H/ACA ribonucleoprotein complex subunit 4, putative, expressed (LOC_Os03g25450) in Oryza sativa

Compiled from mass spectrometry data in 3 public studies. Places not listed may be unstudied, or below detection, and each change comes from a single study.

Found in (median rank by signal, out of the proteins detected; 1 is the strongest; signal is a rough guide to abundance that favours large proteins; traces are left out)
leaf	no. 1900 of 4500 (2 studies, 1300 to 2500)
shoot	no. 2600 of 4300 (1 study)
shoot (Oryza sativa with Rhizoctonia solani)	no. 2800 of 4300 (1 study)